**Proteins from whole Drosophila melanogaster lysate captured by an RNA:DNA hybrid versus single-stranded DNA**

Whole-fly lysates were incubated with beads carrying a hybrid of RNA annealed to ISD DNA, which mimics the RNA:DNA intermediates formed during reverse transcription or DNA-virus transcription. Bound proteins were compared with those captured by single-stranded ISD DNA alone.

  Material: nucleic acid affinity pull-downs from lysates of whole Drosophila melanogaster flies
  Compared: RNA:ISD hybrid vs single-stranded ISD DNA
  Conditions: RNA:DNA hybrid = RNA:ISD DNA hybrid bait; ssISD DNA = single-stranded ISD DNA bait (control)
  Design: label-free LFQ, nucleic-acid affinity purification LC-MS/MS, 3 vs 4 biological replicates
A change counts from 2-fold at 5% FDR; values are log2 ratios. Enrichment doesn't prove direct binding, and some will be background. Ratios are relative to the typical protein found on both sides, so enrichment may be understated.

Of 864 proteins tested, 4 were enriched.

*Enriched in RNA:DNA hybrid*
GM14349p (anon-WO0153538.36): +6.1; COP9 signalosome complex subunit 4 (CSN4): +1.4; Eukaryotic translation initiation factor 3 subunit D-1 (eIF3d1): +1.3.

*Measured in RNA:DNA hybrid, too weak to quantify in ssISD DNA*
Cytidine deaminase (Dmel\CG8360): 3/3 replicates.

Four proteins pass the test for preferential retention by the hybrid. They include a cytidine deaminase and the uncharacterised protein GM14349p, which may recognise the RNA strand rather than the hybrid structure itself. COP9 signalosome subunit 4 and translation initiation factor eIF3d1 show only small enrichment.